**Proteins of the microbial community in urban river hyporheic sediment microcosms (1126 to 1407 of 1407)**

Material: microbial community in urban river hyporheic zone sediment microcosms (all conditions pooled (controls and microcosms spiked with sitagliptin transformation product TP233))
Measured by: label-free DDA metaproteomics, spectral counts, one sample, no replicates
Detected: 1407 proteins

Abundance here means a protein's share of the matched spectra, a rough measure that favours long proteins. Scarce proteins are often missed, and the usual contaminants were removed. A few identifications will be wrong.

| rank | gene or accession | name | share (%) |
| --- | --- | --- | --- |
| 1126 | 86.bin.1.orig_02203 | ABC-type polar amino acid transport system, ATPase component | 0.018 |
| 1127 | 86.bin.1.orig_02483 | Type II and III secretion system protein | 0.018 |
| 1128 | 86.bin.1.orig_02725 | LPS export ABC transporter ATP-binding protein | 0.018 |
| 1129 | 86.bin.1.orig_03246 | peptidylprolyl isomerase SurA | 0.018 |
| 1130 | 86.bin.1.orig_04902 | aspartate-semialdehyde dehydrogenase | 0.018 |
| 1131 | 86.bin.1.orig_04888 | Preprotein translocase subunit SecD | 0.018 |
| 1132 | 87.bin.2.orig_02040 | Amino acid ABC transporter substrate-binding protein | 0.018 |
| 1133 | 86.bin.1.orig_00647 | Membrane-bound lytic murein transglycosylase B | 0.018 |
| 1134 | 87.bin.7.orig_00972 | bifunctional glutamate N-acetyltransferase/amino-acid acetyltransferase ArgJ | 0.018 |
| 1135 | 87.bin.7.orig_02598 | crotonase/enoyl-CoA hydratase family protein | 0.018 |
| 1136 | 87.bin.7.orig_03429 | carbamoyl phosphate synthase small subunit | 0.018 |
| 1137 | 87.bin.7.orig_03448 | Osmotically-inducible protein OsmY, contains BON domain | 0.018 |
| 1138 | 87.bin.7.orig_03871 | type I DNA topoisomerase | 0.018 |
| 1139 | 87.bin.7.orig_04528 | Nucleotide-binding universal stress protein, UspA family | 0.018 |
| 1140 | 87.bin.7.orig_04583 | ABC-type branched-chain amino acid transport system, ATPase component LivF | 0.018 |
| 1141 | 87.bin.7.orig_01027 | pyruvate kinase | 0.018 |
| 1142 | 86.bin.1.orig_04825 | Electron transfer flavoprotein-ubiquinone oxidoreductase | 0.018 |
| 1143 | 86.bin.1.orig_02767 | Multidrug efflux pump subunit AcrA (membrane-fusion protein) | 0.018 |
| 1144 | 85.bin.6.orig_00637 | Glutamyl-tRNA(Gln) amidotransferase subunit A | 0.018 |
| 1145 | 86.bin.1.orig_01589 | glycine--tRNA ligase subunit alpha | 0.018 |
| 1146 | 82.bin.14.orig_01535 | dihydroxy-acid dehydratase | 0.018 |
| 1147 | 82.bin.14.orig_02014 | Catalase | 0.018 |
| 1148 | 82.bin.14.orig_02016 | Succinyl-CoA:3-ketoacid coenzyme A transferase subunit A | 0.018 |
| 1149 | 82.bin.14.orig_02090 | Alanine--tRNA ligase | 0.018 |
| 1150 | 82.bin.14.orig_02736 | FKBP-type peptidyl-prolyl cis-trans isomerase | 0.018 |
| 1151 | 82.bin.16.orig_03973 | 50S ribosomal protein L3 | 0.018 |
| 1152 | 83.bin.4.permissive_00306 | 3-isopropylmalate dehydrogenase | 0.018 |
| 1153 | 84.bin.1.strict_00382 | Secretin/TonB short N-terminal domain-containing protein | 0.018 |
| 1154 | 85.bin.6.orig_00235 | Glycerol-3-phosphate dehydrogenase | 0.018 |
| 1155 | 82.bin.12.strict_01475 | septum site-determining protein MinD | 0.018 |
| 1156 | 85.bin.6.orig_02929 | 4-hydroxy-tetrahydrodipicolinate synthase | 0.018 |
| 1157 | 85.bin.6.orig_02936 | Signal recognition particle protein | 0.018 |
| 1158 | 86.bin.1.orig_00622 | Phosphoribosylamine--glycine ligase | 0.018 |
| 1159 | 85.bin.6.orig_00586 | PQQ-dependent dehydrogenase, methanol/ethanol family | 0.018 |
| 1160 | 82.bin.14.orig_01456 | Levansucrase | 0.018 |
| 1161 | 82.bin.16.orig_02772 | 2-isopropylmalate synthase | 0.018 |
| 1162 | 85.bin.2.strict_00772 | CoA transferase | 0.018 |
| 1163 | 85.bin.6.orig_02630 | 1,4-alpha-glucan branching enzyme GlgB | 0.018 |
| 1164 | 85.bin.6.orig_01548 | 2,3,4,5-tetrahydropyridine-2,6-dicarboxylate N-acetyltransferase | 0.018 |
| 1165 | 82.bin.16.orig_02808 | Glucose dehydrogenase, PQQ-dependent | 0.014 |
| 1166 | 82.bin.14.orig_02687 | Cytochrome c556 | 0.014 |
| 1167 | 82.bin.14.orig_02690 | Glutathione-dependent peroxiredoxin | 0.014 |
| 1168 | 82.bin.16.orig_01212 | Fe-S-cluster-containing hydrogenase component 2 | 0.014 |
| 1169 | 82.bin.16.orig_01433 | enoyl-ACP reductase FabI | 0.014 |
| 1170 | 82.bin.5.permissive_01387 | Elongation factor G | 0.014 |
| 1171 | 82.bin.16.orig_03168 | ABC-type branched-chain amino acid transport system, ATPase component LivG | 0.014 |
| 1172 | 82.bin.16.orig_03291 | 50S ribosomal protein L16 | 0.014 |
| 1173 | 82.bin.17.orig_00600 | Thioredoxin peroxidase | 0.014 |
| 1174 | 82.bin.14.orig_01488 | 50S ribosomal protein L18 | 0.014 |
| 1175 | 82.bin.19.orig_00488 | ABC transporter substrate-binding protein PnrA-like domain-containing protein | 0.014 |
| 1176 | 82.bin.19.orig_01396 | Long-chain fatty acid transporter | 0.014 |
| 1177 | 82.bin.14.orig_01967 | Peptidyl-prolyl cis-trans isomerase | 0.014 |
| 1178 | 79.bin.2.orig_00844 | Acetoacetyl-CoA reductase | 0.014 |
| 1179 | 82.bin.14.orig_01413 | ATP synthase subunit delta | 0.014 |
| 1180 | 82.bin.14.orig_01346 | Transketolase 2 | 0.014 |
| 1181 | 82.bin.14.orig_00289 | cysteine synthase A | 0.014 |
| 1182 | 82.bin.14.orig_00216 | Protein-export protein SecB | 0.014 |
| 1183 | 87.bin.7.orig_02966 | putative arabinose efflux permease AraJ, MFS family | 0.014 |
| 1184 | 87.bin.3.orig_01301 | DUF1217 domain-containing protein | 0.014 |
| 1185 | 86.bin.9.orig_00252 | translational GTPase TypA | 0.014 |
| 1186 | 83.bin.4.permissive_00821 | bifunctional phosphoribosylaminoimidazolecarboxamide formyltransferase/IMP cyclohydrolase | 0.014 |
| 1187 | 83.bin.10.strict_01081 | Peroxiredoxin | 0.014 |
| 1188 | 82.bin.14.orig_02785 | 50S ribosomal protein L7/L12 | 0.014 |
| 1189 | 82.bin.12.strict_01025 | Ribonuclease E | 0.014 |
| 1190 | 82.bin.16.orig_00276 | superoxide dismutase | 0.014 |
| 1191 | 85.bin.6.orig_01252 | hypothetical protein | 0.014 |
| 1192 | 82.bin.7.orig_00201 | Polyribonucleotide nucleotidyltransferase | 0.014 |
| 1193 | 83.bin.10.strict_02464 | Soluble hydrogenase, small subunit | 0.014 |
| 1194 | 86.bin.1.orig_01119 | Pyridoxal reductase PdxI or related oxidoreductase, aldo/keto reductase family | 0.014 |
| 1195 | 86.bin.1.orig_01713 | cytochrome-c oxidase, cbb3-type subunit III | 0.014 |
| 1196 | 86.bin.1.orig_02055 | ABC-type amino acid transport/signal transduction system, periplasmic component/domain | 0.014 |
| 1197 | 86.bin.1.orig_02276 | UDP-3-O-acyl-N-acetylglucosamine deacetylase | 0.014 |
| 1198 | 86.bin.1.orig_02421 | 50S ribosomal protein L24 | 0.014 |
| 1199 | 86.bin.1.orig_02439 | 4-hydroxyphenylpyruvate dioxygenase | 0.014 |
| 1200 | 86.bin.1.orig_02570 | acyl-ACP--UDP-N-acetylglucosamine O-acyltransferase | 0.014 |
| 1201 | 86.bin.1.orig_02574 | acetyl-CoA carboxylase carboxyltransferase subunit alpha | 0.014 |
| 1202 | 86.bin.1.orig_03416 | acetate--CoA ligase | 0.014 |
| 1203 | 86.bin.1.orig_03911 | 2-succinyl-6-hydroxy-2,4-cyclohexadiene-1-carboxylate synthase MenH and related esterases, alpha/beta hydrolase fold | 0.014 |
| 1204 | 86.bin.1.orig_03929 | outer membrane lipoprotein chaperone LolA | 0.014 |
| 1205 | 86.bin.9.orig_00542 | energy-dependent translational throttle protein EttA | 0.014 |
| 1206 | 86.bin.9.orig_02035 | Large ribosomal subunit protein uL6 | 0.014 |
| 1207 | 87.bin.7.orig_00411 | azurin | 0.014 |
| 1208 | 87.bin.7.orig_00948 | Osmotically-inducible protein OsmY, contains BON domain | 0.014 |
| 1209 | 87.bin.7.orig_01941 | Uncharacterized lipoprotein YajG | 0.014 |
| 1210 | 87.bin.7.orig_02113 | Lipid A deacylase | 0.014 |
| 1211 | 87.bin.7.orig_03515 | 50S ribosomal protein L29 | 0.014 |
| 1212 | 87.bin.7.orig_04045 | recombination-associated protein RdgC | 0.014 |
| 1213 | 86.bin.1.orig_00227 | DNA topoisomerase (ATP-hydrolyzing) subunit B | 0.014 |
| 1214 | 85.bin.6.orig_02820 | Gamma-glutamyl phosphate reductase | 0.014 |
| 1215 | 85.bin.6.orig_02440 | hypothetical protein | 0.014 |
| 1216 | 85.bin.6.orig_00807 | Lysine--tRNA ligase | 0.014 |
| 1217 | 83.bin.4.permissive_00684 | 30S ribosomal protein S9 | 0.014 |
| 1218 | 83.bin.4.permissive_00753 | 30S ribosomal protein S5 | 0.014 |
| 1219 | 83.bin.9.orig_00347 | Twin-arginine translocation signal domain-containing protein | 0.014 |
| 1220 | 83.bin.9.orig_00680 | Substrate-binding domain-containing protein | 0.014 |
| 1221 | 84.bin.3.orig_03037 | SGNH/GDSL hydrolase family protein | 0.014 |
| 1222 | 85.bin.6.orig_00223 | Euchromatic histone-lysine N-methyltransferase protein | 0.014 |
| 1223 | 85.bin.6.orig_00405 | 30S ribosomal protein S21 | 0.014 |
| 1224 | 85.bin.6.orig_00473 | hypothetical protein | 0.014 |
| 1225 | 85.bin.6.orig_00855 | PmbA protein | 0.014 |
| 1226 | 85.bin.6.orig_02397 | ABC-type branched-chain amino acid transport system, substrate-binding protein | 0.014 |
| 1227 | 85.bin.6.orig_01175 | Glutathione S-transferase family protein | 0.014 |
| 1228 | 82.bin.14.orig_01025 | AAA family ATPase | 0.014 |
| 1229 | 85.bin.6.orig_01274 | Class I SAM-dependent methyltransferase | 0.014 |
| 1230 | 85.bin.6.orig_01690 | Rhodanese domain-containing protein | 0.014 |
| 1231 | 85.bin.6.orig_01834 | Imelysin-like domain-containing protein | 0.014 |
| 1232 | 85.bin.6.orig_01893 | hypothetical protein | 0.014 |
| 1233 | 85.bin.6.orig_02255 | hypothetical protein | 0.014 |
| 1234 | 85.bin.6.orig_02345 | hypothetical protein | 0.014 |
| 1235 | 83.bin.4.permissive_01410 | translational GTPase TypA | 0.014 |
| 1236 | 82.bin.2.orig_00616 | Glycine reductase complex component B subunit gamma | 0.014 |
| 1237 | 87.bin.3.orig_00152 | endopeptidase La | 0.014 |
| 1238 | 86.bin.1.orig_00044 | exopolyphosphatase | 0.014 |
| 1239 | 86.bin.1.orig_00194 | dihydrolipoyl dehydrogenase | 0.014 |
| 1240 | 86.bin.1.orig_01690 | Re/Si-specific NAD(P)(+) transhydrogenase subunit alpha | 0.014 |
| 1241 | 86.bin.1.orig_02173 | iron-sulfur cluster carrier protein ApbC | 0.014 |
| 1242 | 86.bin.1.orig_02375 | thioredoxin | 0.014 |
| 1243 | 86.bin.1.orig_02437 | Type 1 glutamine amidotransferase domain-containing protein | 0.014 |
| 1244 | 86.bin.1.orig_02704 | Asp-tRNA(Asn)/Glu-tRNA(Gln) amidotransferase subunit GatA | 0.014 |
| 1245 | 86.bin.1.orig_02766 | Multidrug efflux pump subunit AcrA (membrane-fusion protein) | 0.014 |
| 1246 | 86.bin.1.orig_04010 | 2,3-bisphosphoglycerate-independent phosphoglycerate mutase | 0.014 |
| 1247 | 87.bin.7.orig_00357 | Outer membrane protein TolC | 0.014 |
| 1248 | 87.bin.7.orig_00986 | Co-chaperonin GroES | 0.014 |
| 1249 | 87.bin.7.orig_03186 | NADPH-dependent glutamate synthase beta chain or related oxidoreductase | 0.014 |
| 1250 | 86.bin.1.orig_03737 | 2-oxoglutarate dehydrogenase complex dihydrolipoyllysine-residue succinyltransferase | 0.014 |
| 1251 | 86.bin.1.orig_03714 | RNA polymerase-associated protein RapA | 0.014 |
| 1252 | 86.bin.1.orig_03232 | anthranilate synthase component I | 0.014 |
| 1253 | 86.bin.1.orig_01460 | arginine N-succinyltransferase | 0.014 |
| 1254 | 85.bin.6.orig_01455 | Aminopeptidase N | 0.014 |
| 1255 | 85.bin.6.orig_00975 | DNA-binding response regulator, OmpR family, contains REC and winged-helix (wHTH) domain | 0.014 |
| 1256 | 85.bin.2.strict_00523 | Monooxygenase | 0.014 |
| 1257 | 82.bin.5.permissive_00007 | Lipoprotein | 0.014 |
| 1258 | 82.bin.21.orig_02354 | Outer membrane beta-barrel protein | 0.014 |
| 1259 | 82.bin.2.orig_00296 | Hydroxylamine reductase | 0.014 |
| 1260 | 82.bin.14.orig_01368 | NADP-dependent malic enzyme | 0.014 |
| 1261 | 87.bin.7.orig_02958 | Ca2+-binding protein, RTX toxin-related | 0.014 |
| 1262 | 86.bin.1.orig_00111 | ABC-type transport system, periplasmic component | 0.014 |
| 1263 | 87.bin.7.orig_04665 | DUF4136 domain-containing protein | 0.014 |
| 1264 | 85.bin.6.orig_02928 | hypothetical protein | 0.014 |
| 1265 | 81.bin.4.orig_00030 | Cell shape-determining ATPase MreB, actin-like superfamily | 0.014 |
| 1266 | 82.bin.14.orig_02650 | Outer membrane protein assembly factor BamC | 0.014 |
| 1267 | 82.bin.14.orig_01688 | Response regulatory domain-containing protein | 0.014 |
| 1268 | 82.bin.14.orig_00573 | Type IV pilus biogenesis and competence protein PilQ | 0.014 |
| 1269 | 85.bin.6.orig_02784 | Adenylate kinase | 0.014 |
| 1270 | 82.bin.14.orig_00440 | transaldolase | 0.014 |
| 1271 | 82.bin.14.orig_00133 | Acetylornithine/succinyldiaminopimelate/putrescine aminotransferase | 0.014 |
| 1272 | 82.bin.14.orig_00125 | Phosphoribosylaminoimidazole (AIR) synthetase | 0.014 |
| 1273 | 82.bin.12.strict_01423 | Flagellin | 0.014 |
| 1274 | 81.bin.7.orig_00618 | TonB-dependent receptor | 0.014 |
| 1275 | 79.bin.1.orig_00407 | DUF11 domain-containing protein | 0.014 |
| 1276 | 83.bin.10.strict_00110 | 30S ribosomal protein S1 | 0.014 |
| 1277 | 82.bin.21.orig_01254 | Porin domain-containing protein | 0.014 |
| 1278 | 82.bin.7.orig_00378 | Enolase | 0.014 |
| 1279 | 85.bin.6.orig_02653 | Protein GrpE | 0.014 |
| 1280 | 85.bin.6.orig_02627 | Enoyl-CoA hydratase/isomerase family protein | 0.014 |
| 1281 | 85.bin.6.orig_02391 | Tryptophan--tRNA ligase | 0.014 |
| 1282 | 85.bin.6.orig_02072 | Phosphoglucosamine mutase | 0.014 |
| 1283 | 83.bin.4.permissive_00871 | FAD/NAD(P)-binding domain-containing protein | 0.014 |
| 1284 | 82.bin.7.orig_00569 | Flagellin | 0.014 |
| 1285 | 82.bin.17.orig_02224 | Flagellin | 0.014 |
| 1286 | 82.bin.19.orig_00209 | arginine deiminase | 0.014 |
| 1287 | 82.bin.19.orig_00104 | 50S ribosomal protein L4 | 0.014 |
| 1288 | 86.bin.1.orig_02396 | formate dehydrogenase subunit beta | 0.011 |
| 1289 | 86.bin.1.orig_02561 | ribosome recycling factor | 0.011 |
| 1290 | 86.bin.1.orig_01633 | cytochrome c oxidase subunit II | 0.011 |
| 1291 | 86.bin.1.orig_02009 | methylenetetrahydrofolate reductase | 0.011 |
| 1292 | 86.bin.1.orig_02233 | signal peptidase I | 0.011 |
| 1293 | 86.bin.1.orig_00954 | phosphoglucomutase (alpha-D-glucose-1,6-bisphosphate-dependent) | 0.011 |
| 1294 | 86.bin.1.orig_02449 | Zn-dependent glyoxalase, PhnB family | 0.011 |
| 1295 | 85.bin.6.orig_02584 | Putative ABC transporter ATP-binding protein YxlF | 0.011 |
| 1296 | 86.bin.1.orig_00902 | protein TolQ | 0.011 |
| 1297 | 86.bin.1.orig_00587 | Bacterioferritin (cytochrome b1) | 0.011 |
| 1298 | 86.bin.1.orig_02724 | RNA polymerase factor sigma-54 | 0.011 |
| 1299 | 85.bin.6.orig_00480 | Amino acid ABC transporter substrate-binding protein | 0.011 |
| 1300 | 85.bin.6.orig_00567 | DUF1476 domain-containing protein | 0.011 |
| 1301 | 85.bin.6.orig_00706 | Cobaltochelatase CobS subunit | 0.011 |
| 1302 | 85.bin.6.orig_01258 | hypothetical protein | 0.011 |
| 1303 | 85.bin.6.orig_01354 | hypothetical protein | 0.011 |
| 1304 | 85.bin.6.orig_01424 | CBS domain-containing protein | 0.011 |
| 1305 | 85.bin.6.orig_01536 | glycine dehydrogenase (aminomethyl-transferring) | 0.011 |
| 1306 | 85.bin.6.orig_01707 | Uridylate kinase | 0.011 |
| 1307 | 85.bin.6.orig_02060 | Octaprenyl-diphosphate synthase | 0.011 |
| 1308 | 85.bin.6.orig_02067 | Glycine--tRNA ligase beta subunit | 0.011 |
| 1309 | 85.bin.6.orig_02137 | Formate--tetrahydrofolate ligase | 0.011 |
| 1310 | 85.bin.6.orig_02167 | Chorismate synthase | 0.011 |
| 1311 | 85.bin.6.orig_02469 | hypothetical protein | 0.011 |
| 1312 | 86.bin.1.orig_00004 | ABC-type Fe3+/spermidine/putrescine transport systems, ATPase component | 0.011 |
| 1313 | 86.bin.1.orig_00204 | glutamine--fructose-6-phosphate transaminase (isomerizing) | 0.011 |
| 1314 | 86.bin.1.orig_00221 | membrane protein insertase YidC | 0.011 |
| 1315 | 86.bin.1.orig_02713 | metalloprotease TldD | 0.011 |
| 1316 | 86.bin.9.orig_01483 | glucose-1-phosphate thymidylyltransferase RfbA | 0.011 |
| 1317 | 86.bin.1.orig_02738 | Histidinol dehydrogenase | 0.011 |
| 1318 | 86.bin.1.orig_02747 | valine--tRNA ligase | 0.011 |
| 1319 | 87.bin.7.orig_03757 | Inactive transglutaminase fused to 7 transmembrane helices | 0.011 |
| 1320 | 87.bin.7.orig_03699 | 6-phosphogluconolactonase, cycloisomerase 2 family | 0.011 |
| 1321 | 87.bin.7.orig_03063 | DNA-binding transcriptional regulator, MarR family | 0.011 |
| 1322 | 87.bin.7.orig_02816 | site-specific DNA-methyltransferase (adenine-specific) | 0.011 |
| 1323 | 87.bin.7.orig_02549 | OsmC family protein | 0.011 |
| 1324 | 87.bin.7.orig_02258 | Methyltransferase type 11 domain-containing protein | 0.011 |
| 1325 | 87.bin.7.orig_01647 | thiol:disulfide interchange protein DsbA | 0.011 |
| 1326 | 87.bin.7.orig_01568 | catabolite repression control protein Crc | 0.011 |
| 1327 | 87.bin.7.orig_01389 | phosphoribosylaminoimidazolesuccinocarboxamide synthase | 0.011 |
| 1328 | 87.bin.7.orig_01189 | Ribosome hibernation promoting factor | 0.011 |
| 1329 | 87.bin.6.strict_01282 | Tripartite tricarboxylate transporter substrate binding protein | 0.011 |
| 1330 | 87.bin.3.orig_01182 | pyruvate kinase | 0.011 |
| 1331 | 87.bin.3.orig_00804 | Histone family protein DNA-binding protein | 0.011 |
| 1332 | 86.bin.9.orig_02014 | ABC transporter, substrate-binding UrtA | 0.011 |
| 1333 | 86.bin.9.orig_01578 | Peptidoglycan-associated lipoprotein | 0.011 |
| 1334 | 85.bin.2.strict_00096 | 50S ribosomal protein L6 | 0.011 |
| 1335 | 86.bin.9.orig_00893 | Fumarate hydratase class I | 0.011 |
| 1336 | 86.bin.1.orig_04755 | carbamate kinase | 0.011 |
| 1337 | 86.bin.1.orig_04692 | Methyl-accepting chemotaxis protein (MCP) | 0.011 |
| 1338 | 86.bin.1.orig_04369 | class II fumarate hydratase | 0.011 |
| 1339 | 86.bin.1.orig_03980 | class I chromate reductase ChrR | 0.011 |
| 1340 | 86.bin.1.orig_03965 | NADH-quinone oxidoreductase subunit NuoF | 0.011 |
| 1341 | 86.bin.1.orig_03565 | Putative negative regulator of RcsB-dependent stress response, UPF0070 family | 0.011 |
| 1342 | 86.bin.1.orig_03292 | Outer membrane protein OmpA and related peptidoglycan-associated (lipo)proteins | 0.011 |
| 1343 | 86.bin.1.orig_03238 | ABC-type Fe3+/spermidine/putrescine transport systems, ATPase component | 0.011 |
| 1344 | 86.bin.1.orig_02983 | isochorismate family cysteine hydrolase YcaC | 0.011 |
| 1345 | 86.bin.1.orig_02800 | phosphoenolpyruvate--protein phosphotransferase | 0.011 |
| 1346 | 85.bin.6.orig_00346 | putative transcriptional regulatory protein Sala_0337 | 0.011 |
| 1347 | 82.bin.14.orig_00617 | preprotein translocase subunit SecA | 0.011 |
| 1348 | 85.bin.1.permissive_01599 | hypothetical protein | 0.011 |
| 1349 | 84.bin.1.strict_02098 | Periplasmic chaperone for outer membrane proteins, Skp family | 0.011 |
| 1350 | 85.bin.2.strict_00947 | elongation factor G | 0.011 |
| 1351 | 85.bin.3.permissive_00196 | F0F1 ATP synthase subunit beta | 0.011 |
| 1352 | 82.bin.1.strict_00500 | DNA-directed RNA polymerase subunit beta | 0.011 |
| 1353 | 86.bin.9.orig_02049 | Enolase | 0.011 |
| 1354 | 82.bin.16.orig_03354 | polyribonucleotide nucleotidyltransferase | 0.011 |
| 1355 | 82.bin.16.orig_03372 | citrate synthase | 0.011 |
| 1356 | 86.bin.1.orig_02559 | translation elongation factor Ts | 0.011 |
| 1357 | 87.bin.7.orig_01551 | DNA-binding transcriptional regulator, LysR family | 0.011 |
| 1358 | 87.bin.7.orig_01267 | Archaeal fructose-1,6-bisphosphatase or related enzyme, inositol monophosphatase family | 0.011 |
| 1359 | 86.bin.1.orig_03708 | ABC-type branched-chain amino acid transport system, permease component | 0.011 |
| 1360 | 86.bin.1.orig_03524 | pyrroline-5-carboxylate reductase | 0.011 |
| 1361 | 86.bin.1.orig_03478 | D-alanyl-D-alanine carboxypeptidase/D-alanyl-D-alanine-endopeptidase | 0.011 |
| 1362 | 86.bin.1.orig_03170 | Antibiotic efflux pump outer membrane protein ArpC | 0.011 |
| 1363 | 86.bin.1.orig_03090 | energy-dependent translational throttle protein EttA | 0.011 |
| 1364 | 86.bin.1.orig_03052 | Lipoprotein subunit MlaA of the ABC-type intermembrane phospholipid transporter Mla | 0.011 |
| 1365 | 86.bin.1.orig_02144 | Hsp33 family molecular chaperone HslO | 0.011 |
| 1366 | 86.bin.1.orig_01991 | class II fructose-bisphosphate aldolase | 0.011 |
| 1367 | 86.bin.1.orig_01743 | cell division protein ZipA | 0.011 |
| 1368 | 82.bin.7.orig_00045 | Pyruvate synthase | 0.011 |
| 1369 | 82.bin.5.permissive_03347 | Secretin/TonB short N-terminal domain-containing protein | 0.011 |
| 1370 | 82.bin.5.permissive_00008 | SusC/RagA family TonB-linked outer membrane protein | 0.011 |
| 1371 | 82.bin.2.orig_02267 | Peptide ABC transporter | 0.011 |
| 1372 | 82.bin.19.orig_02176 | knotted carbamoyltransferase YgeW | 0.011 |
| 1373 | 82.bin.17.orig_01759 | TonB-dependent receptor | 0.011 |
| 1374 | 82.bin.14.orig_00998 | Peptidoglycan-binding LysM | 0.011 |
| 1375 | 82.bin.12.strict_01160 | Cell shape-determining protein MreB | 0.011 |
| 1376 | 85.bin.1.permissive_02318 | aconitate hydratase | 0.011 |
| 1377 | 82.bin.14.orig_02353 | Translation initiation factor IF-2 | 0.011 |
| 1378 | 82.bin.17.orig_03164 | recombinase RecA | 0.011 |
| 1379 | 82.bin.21.orig_02525 | 50S ribosomal protein L9 | 0.011 |
| 1380 | 82.bin.16.orig_01778 | phosphoenolpyruvate carboxykinase (GTP) | 0.011 |
| 1381 | 83.bin.4.permissive_01712 | dihydroxy-acid dehydratase | 0.011 |
| 1382 | 83.bin.4.permissive_01538 | Cytochrome b subunit of the bc complex | 0.011 |
| 1383 | 82.bin.5.permissive_02314 | Ferric enterobactin receptor | 0.011 |
| 1384 | 82.bin.21.orig_02796 | ATP-dependent protease subunit HslV | 0.011 |
| 1385 | 82.bin.21.orig_00833 | Outer membrane porin F | 0.011 |
| 1386 | 82.bin.19.orig_00687 | glycerol kinase GlpK | 0.011 |
| 1387 | 82.bin.17.orig_03403 | acetolactate synthase 3 large subunit | 0.011 |
| 1388 | 82.bin.16.orig_03345 | NADH:ubiquinone oxidoreductase 24 kD subunit (chain E) | 0.011 |
| 1389 | 82.bin.16.orig_02686 | F0F1 ATP synthase subunit B | 0.011 |
| 1390 | 82.bin.16.orig_02580 | Tartrate dehydratase alpha subunit/Fumarate hydratase class I, N-terminal domain | 0.011 |
| 1391 | 82.bin.16.orig_02192 | Glucose dehydrogenase, PQQ-dependent | 0.011 |
| 1392 | 82.bin.16.orig_02017 | Uncharacterized conserved protein related to plant photosystem II stability/assembly factor | 0.011 |
| 1393 | 82.bin.16.orig_01682 | Type IV pilus assembly protein PilO | 0.011 |
| 1394 | 79.bin.2.orig_00211 | Leu/Ile/Val-binding protein | 0.011 |
| 1395 | 82.bin.16.orig_00686 | Cytochrome b subunit of the bc complex | 0.011 |
| 1396 | 82.bin.14.orig_02728 | Iron deficiency-induced protein A | 0.011 |
| 1397 | 82.bin.14.orig_02468 | PIN domain-containing protein | 0.011 |
| 1398 | 82.bin.14.orig_02441 | Protein HflK | 0.011 |
| 1399 | 82.bin.14.orig_01920 | hypothetical protein | 0.011 |
| 1400 | 82.bin.14.orig_01809 | Protein translocase subunit SecD | 0.011 |
| 1401 | 82.bin.14.orig_01493 | 30S ribosomal protein S13 | 0.011 |
| 1402 | 82.bin.14.orig_01436 | Type IV pilus assembly protein PilT, pilus retraction ATPase | 0.011 |
| 1403 | 82.bin.14.orig_01107 | NADH-quinone oxidoreductase subunit D | 0.011 |
| 1404 | 82.bin.12.strict_00655 | Secreted protein | 0.011 |
| 1405 | 79.bin.2.orig_02354 | hypothetical protein | 0.011 |
| 1406 | 79.bin.2.orig_01321 | histidinol-phosphate transaminase | 0.011 |
| 1407 | 87.bin.7.orig_04831 | AMP nucleosidase | 0.011 |